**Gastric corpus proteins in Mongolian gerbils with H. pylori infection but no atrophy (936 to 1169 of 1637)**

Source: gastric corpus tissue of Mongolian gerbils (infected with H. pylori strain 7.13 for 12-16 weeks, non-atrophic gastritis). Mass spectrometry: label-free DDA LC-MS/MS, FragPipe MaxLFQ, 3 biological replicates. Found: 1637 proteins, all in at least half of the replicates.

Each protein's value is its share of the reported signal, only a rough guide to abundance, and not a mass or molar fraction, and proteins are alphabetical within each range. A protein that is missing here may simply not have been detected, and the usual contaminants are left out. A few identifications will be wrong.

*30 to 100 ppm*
Id,Name,Matched species
Arf4,ADP-ribosylation factor 4,Mus musculus
Arpc5,Actin-related protein 2/3 complex subunit 5,Mus musculus
Naa50,N-alpha-acetyltransferase 50,Mus musculus
NP_001007740.1,GTP-binding protein SAR1a,
NP_001020576.2,ruvB-like 2,
NP_001028857.2,histone deacetylase complex subunit SAP18,
NP_001230981.1,guanine nucleotide-binding protein,
Otub1,Ubiquitin thioesterase OTUB1,Rattus norvegicus
Psmc4,26S proteasome regulatory subunit 6B,Mus musculus
Rab8a,Ras-related protein Rab-8A,Mus musculus
Rala,Ras-related protein Ral-A,Mus musculus
RBM39,RNA-binding protein 39,Pongo abelii
Ruvbl1,RuvB-like 1,Mus musculus
SMC3,Structural maintenance of chromosomes protein 3,Pongo abelii
Tmco1,Calcium load-activated calcium channel,Rattus norvegicus
Tpm2,Tropomyosin beta chain,Rattus norvegicus
XP_001159476.1,26S proteasome regulatory subunit 10B,
XP_004600816.1,eukaryotic translation initiation factor 3 subunit K isoform X1,
XP_005076622.1,F-actin-capping protein subunit alpha-1,
XP_021481890.1,aspartyl aminopeptidase isoform X1,
XP_021481952.1,dihydropyrimidinase-related protein 3-like,
XP_021482016.1,fatty aldehyde dehydrogenase isoform X1,
XP_021482085.1,"creatine kinase S-type, mitochondrial",
XP_021482607.1,55 kDa erythrocyte membrane protein,
XP_021482843.1,phosphoglucomutase-1 isoform X2,
XP_021482908.1,aminoacyl tRNA synthase complex-interacting multifunctional protein 1 isoform X2,
XP_021483081.1,"isoleucine--tRNA ligase, cytoplasmic",
XP_021483260.1,tRNA modification GTPase,
XP_021483278.1,structural maintenance of chromosomes protein 1A,
XP_021483364.1,serrate RNA effector molecule homolog isoform X1,
XP_021483629.1,biglycan,
XP_021483645.1,"eukaryotic translation initiation factor 2 subunit 3, Y-linked",
XP_021483758.1,corticosteroid-binding globulin-like,
XP_021483842.1,sulfotransferase family cytosolic 1B member 1,
XP_021483868.1,cytochrome c-type heme lyase,
XP_021484642.1,"ankyrin-3-like, partial",
XP_021484831.1,nucleophosmin,
XP_021484872.1,alpha-1-antitrypsin,
XP_021485341.1,murinoglobulin-2-like,
XP_021485423.1,plastin-3,
XP_021485436.1,estradiol 17-beta-dehydrogenase 8,
XP_021485672.1,LEM domain-containing protein 2,
XP_021485872.1,"eukaryotic translation initiation factor 3 subunit L-like, partial",
XP_021486058.1,"grpE protein homolog 1, mitochondrial",
XP_021486128.1,"V-type proton ATPase catalytic subunit A-like, partial",
XP_021486298.1,"acyl-coenzyme A thioesterase 9, mitochondrial, partial",
XP_021486361.1,"neuroblast differentiation-associated protein AHNAK-like, partial",
XP_021486414.1,"unconventional myosin-XVIIIa, partial",
XP_021486526.1,sorting and assembly machinery component 50 homolog,
XP_021486721.1,"N-alpha-acetyltransferase 15, NatA auxiliary subunit",
XP_021487062.1,"diablo homolog, mitochondrial",
XP_021487171.1,"arginine--tRNA ligase, cytoplasmic",
XP_021487207.1,UDP-glucose:glycoprotein glucosyltransferase 1,
XP_021487392.1,proteasome subunit alpha type-5,
XP_021487750.1,thymidylate kinase,
XP_021487884.1,growth arrest and DNA damage-inducible proteins-interacting protein 1,
XP_021487942.1,phenylalanine--tRNA ligase alpha subunit,
XP_021488106.1,"heat shock protein 75 kDa, mitochondrial",
XP_021488145.1,serine/arginine repetitive matrix protein 2 isoform X1,
XP_021488195.1,Golgi apparatus protein 1,
XP_021488199.1,"alanine--tRNA ligase, cytoplasmic",
XP_021488286.1,bcl-2-like protein 13,
XP_021488413.1,synaptobrevin homolog YKT6,
XP_021488425.1,transmembrane emp24 domain-containing protein 4,
XP_021488436.1,"mimitin, mitochondrial",
XP_021488472.1,NAD(P)H dehydrogenase [quinone] 1 isoform X1,
XP_021488558.1,N-acetylneuraminate lyase,
XP_021488844.1,endoplasmic reticulum resident protein 29,
XP_021489522.1,"cysteine--tRNA ligase, cytoplasmic isoform X1",
XP_021489609.1,aldehyde dehydrogenase family 16 member A1,
XP_021489678.1,src substrate cortactin isoform X1,
XP_021489862.1,"ubiquinone biosynthesis monooxygenase COQ6, mitochondrial isoform X3",
XP_021489880.1,"carnitine O-palmitoyltransferase 1, liver isoform",
XP_021489939.1,phosphatidylinositol transfer protein alpha isoform isoform X1,
XP_021490274.1,,
XP_021490289.1,fibrinogen gamma chain isoform X1,
XP_021490330.1,protein disulfide-isomerase A5,
XP_021490757.1,glutaredoxin-3,
XP_021490902.1,protein kinase C delta type isoform X1,
XP_021491030.1,protein HID1,
XP_021491312.1,ATP-binding cassette sub-family E member 1,
XP_021491398.1,sorting nexin-9,
XP_021491419.1,cytoplasmic dynein 1 light intermediate chain 1,
XP_021491471.1,"3'(2'),5'-bisphosphate nucleotidase 1 isoform X1",
XP_021491656.1,peroxisomal acyl-coenzyme A oxidase 1 isoform X2,
XP_021491699.1,signal recognition particle subunit SRP68,
XP_021492203.1,glyoxalase domain-containing protein 4 isoform X2,
XP_021492652.1,tyrosine-protein phosphatase non-receptor type 6 isoform X1,
XP_021492851.1,"28S ribosomal protein S34, mitochondrial",
XP_021492983.1,septin-8 isoform X1,
XP_021493011.1,PDZ and LIM domain protein 4 isoform X1,
XP_021493047.1,putative sodium-coupled neutral amino acid transporter 10 isoform X1,
XP_021493105.1,fatty acid synthase,
XP_021493193.1,ATP-dependent (S)-NAD(P)H-hydrate dehydratase isoform X1,
XP_021493460.1,farnesyl pyrophosphate synthase isoform X1,
XP_021493584.1,probable ATP-dependent RNA helicase DDX6,
XP_021493794.1,6-phosphogluconolactonase isoform X2,
XP_021494164.1,splicing factor 1 isoform X3,
XP_021494445.1,neural Wiskott-Aldrich syndrome protein,
XP_021494467.1,histone H1x,
XP_021494686.1,DNA-(apurinic or apyrimidinic site) lyase,
XP_021495070.1,transmembrane protein 87A isoform X2,
XP_021495141.1,polyadenylate-binding protein 4 isoform X1,
XP_021495671.1,uncharacterized protein C6orf132 homolog,
XP_021496187.1,"acetyl-coenzyme A synthetase, cytoplasmic isoform X1",
XP_021496189.1,glutathione synthetase,
XP_021496763.1,protein transport protein Sec16A isoform X1,
XP_021496876.1,bifunctional coenzyme A synthase,
XP_021496937.1,galectin-3,
XP_021497607.1,"NADH dehydrogenase [ubiquinone] iron-sulfur protein 7, mitochondrial isoform X1",
XP_021497674.1,"39S ribosomal protein L45, mitochondrial",
XP_021497767.1,,
XP_021497838.1,cleft lip and palate transmembrane protein 1,
XP_021497873.1,apolipoprotein E,
XP_021497932.1,stress-induced-phosphoprotein 1,
XP_021498029.1,"methionine--tRNA ligase, mitochondrial",
XP_021498083.1,vinexin isoform X1,
XP_021498462.1,band 3 anion transport protein,
XP_021498843.1,NADH-cytochrome b5 reductase 3,
XP_021498882.1,plasma membrane calcium-transporting ATPase 1 isoform X1,
XP_021499092.1,kynurenine--oxoglutarate transaminase 3 isoform X1,
XP_021499484.1,KN motif and ankyrin repeat domain-containing protein 2,
XP_021499614.1,galectin-4,
XP_021499900.1,sorting nexin-1,
XP_021500024.1,DNA topoisomerase 1,
XP_021500045.1,translocation protein SEC63 homolog isoform X1,
XP_021500156.1,transmembrane 9 superfamily member 2,
XP_021500366.1,dnaJ homolog subfamily A member 2,
XP_021500657.1,phosphomannomutase 2,
XP_021500776.1,nucleolar protein 56,
XP_021500807.1,disks large homolog 1 isoform X2,
XP_021500950.1,furin,
XP_021501158.1,"spectrin alpha chain, non-erythrocytic 1 isoform X1",
XP_021501190.1,E3 UFM1-protein ligase 1,
XP_021501345.1,band 4.1-like protein 2 isoform X1,
XP_021501429.1,cTAGE family member 5 isoform X1,
XP_021501440.1,pinin,
XP_021501442.1,protein transport protein Sec23A,
XP_021501693.1,"28S ribosomal protein S35, mitochondrial isoform X1",
XP_021501899.1,interferon-induced transmembrane protein 3,
XP_021502023.1,proteasomal ubiquitin receptor ADRM1,
XP_021502206.1,,
XP_021502222.1,phosphatidylinositide phosphatase SAC1,
XP_021502251.1,thyroid hormone receptor-associated protein 3 isoform X1,
XP_021502337.1,general transcription factor II-I isoform X1,
XP_021502677.1,LIM domain only protein 7 isoform X3,
XP_021502856.1,protein cordon-bleu isoform X1,
XP_021503468.1,ubiquitin-like modifier-activating enzyme 5 isoform X1,
XP_021504187.1,elongation factor 1-beta,
XP_021504201.1,neural cell adhesion molecule 1,
XP_021504481.1,E3 ubiquitin/ISG15 ligase TRIM25 isoform X1,
XP_021504579.1,lamin-B2 isoform X1,
XP_021504604.1,histidine triad nucleotide-binding protein 3,
XP_021504630.1,tight junction protein ZO-2 isoform X1,
XP_021504789.1,stromal membrane-associated protein 1 isoform X1,
XP_021504882.1,choline transporter-like protein 2 isoform X1,
XP_021505016.1,heat shock protein beta-1,
XP_021505384.1,cystatin-B,
XP_021505405.1,26S proteasome non-ATPase regulatory subunit 1,
XP_021505412.1,"39S ribosomal protein L43, mitochondrial",
XP_021505909.1,serine/threonine-protein phosphatase 2A activator isoform X1,
XP_021506101.1,mitochondrial import inner membrane translocase subunit TIM14,
XP_021506135.1,GMP reductase 1,
XP_021506408.1,"leucine--tRNA ligase, cytoplasmic isoform X1",
XP_021506711.1,cell cycle control protein 50B,
XP_021507112.1,cell division cycle and apoptosis regulator protein 1,
XP_021507239.1,bifunctional purine biosynthesis protein PURH,
XP_021507243.1,protein PRRC1,
XP_021507532.1,4F2 cell-surface antigen heavy chain,
XP_021507864.1,gamma-adducin isoform X1,
XP_021508078.1,vacuolar protein sorting-associated protein 4B,
XP_021508229.1,transmembrane emp24 domain-containing protein 7,
XP_021508293.1,"28S ribosomal protein S5, mitochondrial",
XP_021508976.1,"SRA stem-loop-interacting RNA-binding protein, mitochondrial",
XP_021509022.1,cold shock domain-containing protein E1 isoform X1,
XP_021509282.1,peptidyl-prolyl cis-trans isomerase D,
XP_021509298.1,CDGSH iron-sulfur domain-containing protein 2,
XP_021509376.1,syntaxin-7,
XP_021509442.1,sushi domain-containing protein 2 isoform X1,
XP_021509650.1,glyoxylate reductase/hydroxypyruvate reductase isoform X1,
XP_021509715.1,"protein transport protein Sec24D-like, partial",
XP_021509772.1,GTPase KRas isoform X2,
XP_021509954.1,heterogeneous nuclear ribonucleoprotein A0,
XP_021510392.1,dynactin subunit 1-like isoform X5,
XP_021510763.1,hemopexin,
XP_021510879.1,leucine-rich repeat-containing protein 47,
XP_021510977.1,"laminin subunit alpha-2-like, partial",
XP_021511244.1,epoxide hydrolase 1,
XP_021511629.1,6.8 kDa mitochondrial proteolipid,
XP_021511878.1,serine/threonine-protein phosphatase PP1-alpha catalytic subunit,
XP_021512033.1,alpha-methylacyl-CoA racemase,
XP_021512168.1,"pyruvate dehydrogenase protein X component, mitochondrial",
XP_021512397.1,LIM and senescent cell antigen-like-containing domain protein 1 isoform X4,
XP_021512744.1,"presequence protease, mitochondrial isoform X1",
XP_021512748.1,"ATP-dependent 6-phosphofructokinase, platelet type isoform X1",
XP_021512892.1,T-complex protein 1 subunit zeta,
XP_021513038.1,myb-binding protein 1A,
XP_021513092.1,proteasome subunit beta type-1,
XP_021513136.1,nck-associated protein 1 isoform X1,
XP_021513442.1,serpin B6-like,
XP_021513643.1,"enoyl-CoA hydratase domain-containing protein 3, mitochondrial",
XP_021513686.1,"serine hydroxymethyltransferase, mitochondrial isoform X1",
XP_021513702.1,endophilin-B1 isoform X1,
XP_021513900.1,mimecan,
XP_021514145.1,peroxisomal bifunctional enzyme,
XP_021514566.1,armadillo repeat-containing protein 1,
XP_021514687.1,PDZ and LIM domain protein 3,
XP_021514691.1,sorbin and SH3 domain-containing protein 2 isoform X3,
XP_021514945.1,glucose-6-phosphate 1-dehydrogenase,
XP_021515166.1,protein FAM98A,
XP_021515524.1,NEDD8-conjugating enzyme Ubc12,
XP_021515786.1,hypoxanthine-guanine phosphoribosyltransferase,
XP_021515912.1,carbonic anhydrase 13 isoform X1,
XP_021515916.1,carbonic anhydrase 1 isoform X1,
XP_021515993.1,utrophin,
XP_021516099.1,la-related protein 1 isoform X1,
XP_021516114.1,fumarylacetoacetase,
XP_021516415.1,peptidyl-prolyl cis-trans isomerase FKBP4-like,
XP_021516501.1,"UDP-glucose:glycoprotein glucosyltransferase 1-like, partial",
XP_021516523.1,glutamine--fructose-6-phosphate aminotransferase [isomerizing] 1 isoform X1,
XP_021516783.1,non-specific lipid-transfer protein,
XP_021516956.1,eukaryotic translation initiation factor 3 subunit H,
XP_021517448.1,transducin beta-like protein 2 isoform X1,
XP_021517698.1,"3-methyl-2-oxobutanoate dehydrogenase [lipoamide] kinase, mitochondrial",
XP_021517903.1,transcription elongation factor SPT5 isoform X1,
XP_021517987.1,unconventional myosin-VI,
XP_021518311.1,fibronectin type-III domain-containing protein 3A,
XP_021518319.1,dystroglycan,
XP_021518326.1,membrane-associated progesterone receptor component 1,
XP_021518868.1,B-cell receptor-associated protein 29,
XP_021518919.1,zinc finger protein 22,
XP_021519038.1,"39S ribosomal protein L41, mitochondrial",
XP_021520067.1,probable hydrolase PNKD isoform X3,
XP_021520376.1,occludin,